== Sec16b – Protein transport protein Sec16B, Mus musculus ==

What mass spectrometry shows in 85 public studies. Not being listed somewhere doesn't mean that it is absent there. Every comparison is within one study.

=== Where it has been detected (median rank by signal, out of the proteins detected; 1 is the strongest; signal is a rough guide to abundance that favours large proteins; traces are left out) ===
hepatocytes — rank 1700 of 5300 (4 studies, 1200 to 2400)
liver — rank 2000 of 5300 (65 studies, middle half 1600 to 2300)
colon epithelial cells — rank 2500 of 7300 (2 studies, 2000 to 2900)
pancreas — rank 2700 of 5300 (2 studies, 1800 to 3500)
intestine — rank 3300 of 7800 (2 studies, 3200 to 3500)
primary hepatocytes — rank 2800 of 4900 (2 studies, 2400 to 3100)
Paneth cells (Mus musculus with Salmonella enterica) — rank 2700 of 4600 (1 study)
Paneth cells — rank 2800 of 4600 (1 study)
small intestine epithelium — rank 3000 of 4900 (1 study)
colon epithelium (Mus musculus with Citrobacter rodentium) — rank 3500 of 6300 (1 study)
stomach — rank 3900 of 7400 (2 studies, 3000 to 4800)
pancreatic islets — rank 3900 of 7000 (2 studies, 3500 to 4300)
small intestine — rank 3700 of 6000 (2 studies, 3100 to 4300)
brain — rank 5000 of 11000 (1 study)
kidney — rank 5300 of 11000 (1 study)
intestinal epithelial cells — rank 4400 of 7300 (1 study)
colon — rank 4600 of 8200 (2 studies, 4600 to 4700)
large intestine — rank 4700 of 7300 (1 study)

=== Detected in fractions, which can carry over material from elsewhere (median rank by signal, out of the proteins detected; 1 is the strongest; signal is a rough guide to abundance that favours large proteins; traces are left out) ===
liver, cytoplasm — rank 1700 of 6600 (1 study)

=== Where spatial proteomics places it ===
cytoplasm (UniProt gives endoplasmic reticulum and Golgi) — liver

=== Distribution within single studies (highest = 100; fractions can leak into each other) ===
liver 100, kidney 11, brain 9
liver 100, brain 22, kidney 18

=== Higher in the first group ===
differentiated enterocyte-like state (Wnt inhibition with IWP-2) vs crypt-like state (Wnt stimulation with CHIR99021) — mini-gut organoids grown from mouse Lgr5+ intestinal stem cells in Matrigel — 3.7× (n=3)
differentiated (Wnt inhibition, IWP-2) vs crypt-like (Wnt stimulation, CHIR99021) — mini-gut organoids grown in Matrigel from mouse Lgr5+ intestinal stem cells — 3.7× (n=3)

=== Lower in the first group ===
Western diet with sugar water vs low-fat control diet — liver of adult male B6129SF1/J mice — 2.2× (n=10)
liver-specific Lonp1 knockout vs wild type — liver of mice — 1.8× (n=3)
24 h 2D culture of primary hepatocytes vs whole liver — primary hepatocytes isolated from liver of adult male C57BL/6NTac mice and 2D-cultured vs liver of adult male C57BL/6NTac mice — 3.2× (n=8)

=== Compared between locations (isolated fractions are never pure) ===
kidney vs liver, ZT4 — Mus musculus nuclear extract — quantified only in Liver ZT4 (n=3)
liver vs brain — Mus musculus — 11× higher (n=2)
liver vs brain — Mus musculus — 4.5× higher (n=2)

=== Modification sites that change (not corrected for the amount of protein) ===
S185 phosphorylation (Q91XT4): dexamethasone vs untreated, both unstimulated — mouse 3T3-L1 adipocytes differentiated in culture — 2.6× lower (n=4)
S187 phosphorylation (Q91XT4): dexamethasone vs untreated, both insulin-stimulated — mouse 3T3-L1 adipocytes differentiated in culture — 2.3× lower (n=4)
S34 phosphorylation (Q91XT4): BCNU and auranofin (2 h) vs untreated, both without insulin — 3T3-L1 adipocytes differentiated in culture from fibroblasts — 2.4× higher (n=4)
S34 phosphorylation (Q91XT4): TNF vs untreated, both insulin-stimulated — mouse 3T3-L1 adipocytes differentiated in culture — 1.8× higher (n=4)
S874 phosphorylation (Q91XT4): long-acting glucagon analogue vs vehicle, chow diet — liver of mice — 6× lower (n=4)
S874 and/or S875 phosphorylation (Q91XT4): dexamethasone vs untreated, both insulin-stimulated — mouse 3T3-L1 adipocytes differentiated in culture — 3.5× lower (n=4)
S874 and/or S875 phosphorylation (Q91XT4): dexamethasone vs untreated, both unstimulated — mouse 3T3-L1 adipocytes differentiated in culture — 3.5× lower (n=4)